Title: Rhodotorula toruloides RHTO_04648 Rho GTPase

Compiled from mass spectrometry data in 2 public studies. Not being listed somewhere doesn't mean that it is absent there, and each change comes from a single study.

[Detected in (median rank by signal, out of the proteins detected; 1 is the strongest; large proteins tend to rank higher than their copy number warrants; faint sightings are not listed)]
- cultured cells	rank 2100 of 3100 (1 study)

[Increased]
- 120 h stationary phase vs 48 h exponential phase [Rhodotorula toruloides cells grown on xylose in batch bioreactors]: 2.6x (n=3)

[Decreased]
- xylose vs glucose as sole carbon source [Rhodotorula toruloides CBS 14 cells grown in batch bioreactor cultures under nitrogen limitation]: 1.8x (n=3)